== Choline dehydrogenase, mitochondrial (Chdh), Mus musculus ==

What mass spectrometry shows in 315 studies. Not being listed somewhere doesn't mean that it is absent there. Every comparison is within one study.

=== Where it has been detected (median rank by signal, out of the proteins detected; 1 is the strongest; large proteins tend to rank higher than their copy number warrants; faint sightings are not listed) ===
* small intestine epithelium; #170 of 4200 (2 studies, 130 to 210)
* kidney tubules; #210 of 6100 (2 studies, 120 to 310)
* kidney (Mus musculus with Mouse kidney parvovirus); #140 of 2100 (1 study)
* kidney; #250 of 4800 (28 studies, middle half 130 to 320)
* adipose tissue; #310 of 6500 (1 study)
* colon epithelial cells; #300 of 5800 (4 studies, 200 to 390)
* colon epithelium (Mus musculus with Citrobacter rodentium); #340 of 6300 (1 study)
* colon tuft cells; #130 of 830 (1 study)
* sperm; #290 of 4200 (3 studies, 170 to 300)
* intestinal crypts; #300 of 3800 (2 studies, 100 to 510)
* late 2-cell embryo; #390 of 5200 (2 studies, 350 to 430)
* late 1-cell embryo; #420 of 5200 (2 studies, 380 to 450)
* hepatocytes; #350 of 3600 (6 studies, 260 to 1300)
* MII oocytes; #440 of 5200 (3 studies, 400 to 620)
* distal colon; #470 of 6000 (1 study)
* liver; #410 of 4500 (97 studies, middle half 290 to 550)
* proximal colon; #480 of 5900 (1 study)
* intestinal epithelial cells; #540 of 7300 (1 study)
* gastric epithelial cells; #420 of 4400 (1 study)
* intestinal villus; #220 of 1000 (1 study)
* primary hepatocytes; #520 of 4900 (2 studies, 470 to 570)
* kidney cortex; #310 of 1700 (2 studies, 200 to 420)
* astrocytes; #600 of 6200 (1 study)
* colon (Mus musculus with Citrobacter rodentium); #560 of 4700 (1 study)
* small intestine; #600 of 5200 (3 studies, 220 to 1200)
* intestine; #650 of 6000 (4 studies, 260 to 2900)
* blastocyst; #560 of 4200 (5 studies, 530 to 800)
* intestinal smooth muscle; #270 of 960 (1 study)
* colon enterocytes; #340 of 1500 (1 study)
* bone marrow inflammatory monocytes; #740 of 6700 (1 study)
* morula; #450 of 2400 (4 studies, 380 to 600)
* glomerulus; #590 of 4200 (5 studies, 240 to 2500)
* Paneth cells (Mus musculus with Salmonella enterica); #630 of 4600 (1 study)
* intestinal juice; #180 of 360 (1 study)
* large intestine; #820 of 7300 (1 study)
* ileum; #600 of 3800 (2 studies, 470 to 720)
* 8-cell embryo; #420 of 1900 (4 studies, 340 to 540)
* Paneth cells; #670 of 4600 (1 study)
* germinal vesicle oocytes; #640 of 3800 (2 studies, 620 to 650)
* 4-cell embryo; #440 of 1700 (4 studies, 320 to 550)
* brown adipose tissue; #660 of 3800 (12 studies, middle half 490 to 1000)
* colon absorptive progenitor cells; #440 of 1600 (1 study)
* thymus; #970 of 7800 (3 studies, 490 to 1800)
* T cells; #790 of 5100 (2 studies, 540 to 1000)
* subcutaneous adipose tissue; #880 of 6200 (2 studies, 790 to 960)
* colon secretory progenitor cells; #380 of 1100 (1 study)
* submandibular gland; #720 of 3900 (1 study)
* subcutaneous white adipose tissue; #910 of 6100 (3 studies, 820 to 1400)
* intestinal organoids; #810 of 4600 (3 studies, 550 to 1200)
* muscle; #720 of 3500 (1 study)
* gonadal adipose tissue; #980 of 6400 (1 study)
* jejunum; #830 of 4500 (4 studies, 350 to 1500)
* oocytes and preimplantation embryos; #630 of 2600 (1 study)
* oocytes; #580 of 2000 (7 studies, 440 to 830)
* cecum; #840 of 4200 (1 study)
* 1-cell embryo; #590 of 2000 (2 studies, 550 to 630)
* 2-cell embryo; #570 of 1800 (2 studies, 550 to 600)
* pancreas; #930 of 4800 (4 studies, 660 to 1500)
* lineage-negative bone marrow cells; #880 of 4000 (1 study)
* colon crypt stem cells; #560 of 1600 (1 study)
* metaphase II oocytes; #580 of 1600 (1 study)
* mini-oocytes; #1100 of 6000 (1 study)
* visceral adipose tissue; #1200 of 6300 (2 studies, 840 to 1500)
* full-grown oocytes; #840 of 3200 (2 studies, 690 to 990)
* reprogrammed hepatocytes; #950 of 3800 (1 study)
* bone marrow monocytes; #1000 of 4100 (1 study)
* colonic mucus; #610 of 1500 (1 study)
* intestinal crypt (Paneth cell-enriched); #520 of 1000 (1 study)
* epididymal white adipose tissue; #1100 of 4800 (5 studies, 550 to 2800)
* gonadal white adipocytes; #1500 of 7600 (1 study)
* kidney abscess (Mus musculus with Staphylococcus aureus); #780 of 2100 (1 study)
* sublingual gland; #1100 of 3900 (1 study)
* colon; #1000 of 3300 (12 studies, middle half 750 to 1400)
* stomach; #1500 of 7700 (3 studies, 1200 to 1600)
* kidney glomerulus; #1700 of 8800 (1 study)
* spinal cord macrophages; #1700 of 8400 (1 study)
* glomeruli; #1900 of 9700 (1 study)
* AML cells; #1500 of 5600 (1 study)
* forebrain; #1700 of 7600 (1 study)
* bone marrow neutrophils; #1300 of 4000 (3 studies, 1200 to 1400)
* paw skin; #1700 of 6900 (2 studies, 1700 to 1800)
* forearm bone; #1700 of 6400 (1 study)
* pelvis; #1700 of 6100 (1 study)
* lacrimal gland; #830 of 1500 (1 study)
* brain endothelial cells; #1500 of 4900 (4 studies, 910 to 2300)
* calvaria; #1500 of 4600 (1 study)
* ileum (Mus musculus with Schistosoma mansoni); #740 of 1100 (1 study)
* skin; #1700 of 5400 (2 studies, 1600 to 1800)
* femur; #1900 of 6200 (1 study)
* back skin dermis; #1000 of 1900 (1 study)
* lung neutrophils; #1600 of 4200 (1 study)
* testis; #1800 of 5200 (9 studies, middle half 1100 to 2400)
* synovial fluid cells; #1400 of 3100 (1 study)
* abscess interface (Mus musculus with Staphylococcus aureus); #1200 of 2200 (1 study)
* CD4+ T cells; #2100 of 7100 (4 studies, 1700 to 2900)
* sciatic nerve; #2000 of 6700 (4 studies, 1600 to 2300)
* podocytes; #1900 of 5500 (2 studies, 1700 to 2000)
* blood basophils; #1500 of 3700 (1 study)
* ear dermis; #1100 of 2000 (1 study)
* blood myeloid cells; #2100 of 6000 (1 study)
* pancreatic epithelial cells; #2000 of 5400 (1 study)
* tendon; #1700 of 3600 (1 study)
* round spermatids; #2200 of 6100 (2 studies, 1800 to 2600)
* fetal liver HSPCs; #1800 of 3800 (1 study)
* cecal submucosal edema; #1300 of 2100 (1 study)
* blood progenitor cells; #2600 of 8300 (1 study)
* naive CD4+ T cells; #1900 of 4200 (2 studies, 1800 to 2000)
* bone marrow; #2100 of 4400 (4 studies, 1100 to 2900)
* dorsal root ganglion; #2900 of 7900 (3 studies, 2000 to 3400)
* preosteoclasts; #2500 of 5600 (1 study)
* liver sinusoidal endothelial cells; #2900 of 6500 (1 study)
* liver-recruited macrophages; #2500 of 4600 (1 study)
* thoracic aorta; #3300 of 7900 (1 study)
* mammary xenograft tumor (Homo sapiens with Mus musculus); #3500 of 8100 (1 study)
* pancreatic islets; #3300 of 7000 (2 studies, 2300 to 4400)
* aorta; #2600 of 4200 (2 studies, 2100 to 3100)
* spleen; #4100 of 8600 (3 studies, 3900 to 5800)
* microglia; #3600 of 6800 (4 studies, 1300 to 5000)
* brain; #3800 of 7300 (4 studies, 1400 to 4600)
* retina; #3000 of 4500 (1 study)
* ovary; #3700 of 6900 (2 studies, 2600 to 4800)
* hippocampus; #3900 of 6700 (1 study)
* activated CD4+ T cells; #3300 of 4800 (1 study)
* pancreatic cancer organoids; #3500 of 5100 (1 study)
* hematopoietic progenitor cells; #4000 of 6600 (1 study)
* lung; #5200 of 9700 (1 study)
* striatum; #5900 of 8800 (1 study)

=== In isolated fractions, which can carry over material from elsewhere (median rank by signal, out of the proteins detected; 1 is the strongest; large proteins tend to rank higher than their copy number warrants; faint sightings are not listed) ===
* kidney, extracted fraction; #70 of 2300 (1 study)
* kidney, integral membranes; #72 of 1700 (1 study)
* bone marrow, membranes; #210 of 8500 (1 study)
* kidney, mitochondria; #95 of 1600 (1 study)
* kidney tubular epithelial cells, mitochondria; #90 of 1400 (1 study)
* intestinal organoids, mitochondria; #170 of 2700 (1 study)
* liver, mitochondria; #140 of 1800 (8 studies, middle half 140 to 170)
* primary hepatocytes, insoluble fraction; #220 of 2200 (1 study)
* liver, cytoplasm; #420 of 6600 (1 study)
* liver, membranes; #370 of 3500 (1 study)
* intestine, integral membranes; #280 of 1900 (1 study)
* brown adipose tissue, mitochondria; #260 of 1200 (5 studies, 220 to 300)
* liver, extracellular matrix; #410 of 2800 (1 study)
* liver, nuclear extract; #760 of 6500 (1 study)
* liver, pericentric heterochromatin; #620 of 2100 (1 study)
* kidney, nuclear extract; #1300 of 7200 (1 study)

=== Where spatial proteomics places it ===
* mitochondrion; liver

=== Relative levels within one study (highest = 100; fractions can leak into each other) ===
* kidney 100, liver 83, skeletal muscle 66, telencephalon 60, down to spleen 38
* kidney 100, liver 46, brain 11
* kidney 100, thymus 7, lung 1, spleen 1
* kidney 100, liver 62, brain 12
* kidney 100, liver 74, small intestine 33, large intestine 32, down to lung 2
* paw skin 100, dorsal spinal cord 89, sciatic nerve 69, dorsal root ganglion 50

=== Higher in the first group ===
* naive CD4 T cells from mouse lymph nodes, FACS sorted and activated for 20 h on plate-bound anti-CD3 and anti-CD28; Cmtr1 conditional knockout vs control: 1.6x (n=4)
* single pre-implantation mouse embryos; FOXO inhibitor vs none, both with L-carnitine under mTOR inhibitor for 5 days: 2x (n=5)
* mini-gut organoids grown from mouse Lgr5+ intestinal stem cells in Matrigel; differentiated enterocyte-like state (Wnt inhibition with IWP-2) vs crypt-like state (Wnt stimulation with CHIR99021): 2.1x (n=3)
* mini-gut organoids grown in Matrigel from mouse Lgr5+ intestinal stem cells; differentiated (Wnt inhibition, IWP-2) vs crypt-like (Wnt stimulation, CHIR99021): 2.1x (n=3)
* kidney of C57BL/6J mice; 4 weeks vs 1 week of age: 4.5x (n=10)
* Lin-negative leukemia stem cells sorted from spleens of leukemic mice; Slc6a6 (TauT) knockout vs wild type: 5.9x (n=5)
* livers of 5-week-old HyD-LIR flox/flox mice; hepatocyte-specific HyD-LIR-Venus expression (Alb-Cre) vs HyD-LIR flox/flox control without Cre: 2.2x
* liver tissue of adult male C57BL/6N mice on a high-fat diet; IMT vs vehicle, both on a high-fat diet: 1.6x (n=3)
* FACS-sorted naive CD4 T cells from mouse lymph nodes; Cmtr1 conditional knockout vs control: 1.8x (n=3)
* oocytes isolated from mouse ovaries; postnatal day 5 vs day 2: 1.5x (n=6)
* primary hepatocytes isolated from liver of adult male C57BL/6NTac mice and 2D-cultured vs liver of adult male C57BL/6NTac mice; 24 h 2D culture of primary hepatocytes vs whole liver: 3.5x (n=8)
* sorted male germ cells from mouse testis; round spermatids vs late diplotene spermatocytes: 9x (n=3)
* striatum of 30-week-old male mice; PolgA mtDNA mutator vs wild type, both sedentary: 1.4x (n=4)
* subcutaneous white adipose tissue of male C57BL/6J mice; cold (5 °C) vs thermoneutral (30 °C), 3 weeks: 1.6x (n=5)

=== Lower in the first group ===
* adipocyte-derived extracellular vesicles from epididymal white adipose tissue of male C57BL/6J mice, isolated by ultracentrifugation; obese vs lean mice, ultracentrifugation-isolated AdEVs: 4.9x (n=4)
* FACS-sorted blood progenitor cells from mice; GATA-2 -77 enhancer mutant vs wild type: 5.6x (n=3)
* membrane fraction of bone marrow cells from INR leukemic mice co-cultured with bone marrow endothelial cells; Compound 27 Elovl1 inhibitor (7 days) vs vehicle: 3.4x (n=3)
* brown adipose tissue of adult mice; germline Ucp1 knockout vs wild type: 1.4x (n=8)
* CD8+ T cells from wild-type mice; CD3/CD28 stimulation for 48 h vs not stimulated, Foxk1 knockout: 5.2x (n=4)
* colon of adult C57BL/6 mice; DSS-induced colitis vs healthy control: 1.6x (n=2)
* isolated colonic epithelial cells of mice; Citrobacter rodentium infection (14 days) vs uninfected, in Dhps floxed mice: 1.7x (n=4)
* isolated colonic epithelial cells of mice; Citrobacter rodentium infection (14 days) vs uninfected, in epithelial Dhps-deleted mice: 1.5x (n=3)
* EpCAM+ colonic epithelial cells sorted from distal colon of C57BL/6 mice; wild-type C. rodentium-attached cells (6 dpi) vs uninfected: 1.7x (n=3)
* EpCAM+ colonic epithelial cells sorted from distal colon of C57BL/6 mice; CRM12 C. rodentium-attached cells (6 dpi) vs uninfected: 1.5x (n=3)
* epididymal visceral white adipose tissue of mice; 4 weeks high-fat diet then 4 weeks chow vs 8 weeks regular chow: 3.7x (n=5)
* medium conditioned for 24 h by gonadal white adipose tissue adipocytes from high-fat-diet-fed mice; medium from Atg7 knockout adipocytes vs medium from wild type adipocytes, both on high-fat diet: 1.9x (n=4)
* inguinal white adipose tissue of adult male C57BL/6J mice; high-fat diet-induced obesity vs chow-fed control: 1.9x (n=5)
* intestinal epithelial cells isolated from the colon of mice; wild-type Citrobacter rodentium infection vs uninfected: 1.5x (n=2)
* kidney of adult mice; unilateral ureteral obstruction vs sham operation: 3.3x (n=5)
* liver of male C57BL/6 mice; CCl4 vs olive oil control: 1.3x (n=3)
* liver of LAP-tTA/tetO-MYC mice; MYC-driven hepatocellular carcinoma (MYC on) vs normal liver (MYC off): 5.3x (n=9)
* liver of mice; HPRT1 DsiRNA lipid nanoparticles vs no lipid nanoparticles, wild type: 1.7x (n=3)
* conditioned medium from ex vivo cultured perigonadal adipose tissue of adult male C57BL/6J mice; overfeeding-induced obesity vs ad libitum obesity: 7.9x (n=5)
* sciatic nerve of 4-week-old male mice; spared nerve injury vs sham surgery, 14 days after: 1.7x (n=6)
* visceral white adipose tissue of adult male C57BL/6 mice; high-fat diet vs control diet: 3.6x (n=6)
* visceral white adipose tissue of adult male C57BL/6 mice; high-fat diet in low responders vs control diet: 2.4x (n=6)

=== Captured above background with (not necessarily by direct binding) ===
* streptavidin pull-downs of mitochondrial proximity-labeled proteins from dissociated kidney cells of healthy C57BL/6 mice; photocatalyst CAT-S labeling vs no-catalyst control: 2.3x (n=3)

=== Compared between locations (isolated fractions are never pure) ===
* Mus musculus; isolated brain endothelial cells vs full brain tissue: 32x higher (n=4)
* Mus musculus; tuft cells vs secretory progenitors and deep crypt secretory cells: 2.6x higher (n=3)
* Mus musculus; cTECs vs mTECs: 2.1x lower (n=3)
* Mus musculus; dorsal spinal cord vs dorsal root ganglia: 1.8x higher (n=6)
* Mus musculus; heart vs skeletal muscle: 1.5x lower (n=4)
* laser-capture microdissected regions of mouse small intestine; crypt region (Paneth cell-enriched) vs villi: 2.8x lower (n=3)
* Mus musculus; kidney vs brain: 9.3x higher (n=2)
* Mus musculus; kidney vs brain: 8.3x higher (n=2)
* Mus musculus nuclear extract; kidney vs liver, ZT4: 1.8x lower (n=3)
* Mus musculus; abscess vs cortex, 10 days post infection: 6.1x lower (n=2)
* Mus musculus; liver vs brain: 4.3x higher (n=2)
* Mus musculus; liver vs brain: 5.2x higher (n=2)
* Mus musculus; lung vs kidney: 1600x lower (n=3)
* Mus musculus nuclear extract; lung vs liver, ZT7: 27x lower (n=3)
* Mus musculus nuclear extract; lung vs liver, ZT10: 28x lower (n=3)
* Mus musculus; pDC vs cDC1: 47x higher (n=4)
* Mus musculus; pDC vs cDC2: 12x higher (n=4)
* Mus musculus; epithelial cell-enriched fraction vs whole jejunum tissue: 2.2x higher (n=9)

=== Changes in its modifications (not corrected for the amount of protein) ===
* S492 phosphorylation (Q8BJ64): liver of mice; long-acting glucagon analogue vs vehicle, chow diet: 4.1x higher (n=4)
* S83 phosphorylation (Q8BJ64): quiescent primary lung fibroblasts from mice, grown to confluence in culture; 450 mOsm/l medium vs 350 mOsm/l control, both at 37 °C: 1.6x lower (n=2)
* S83 phosphorylation (Q8BJ64): quiescent primary lung fibroblasts from mice, grown to confluence in culture; 32 °C vs 37 °C, both in 350 mOsm/l medium: 2.1x lower (n=2)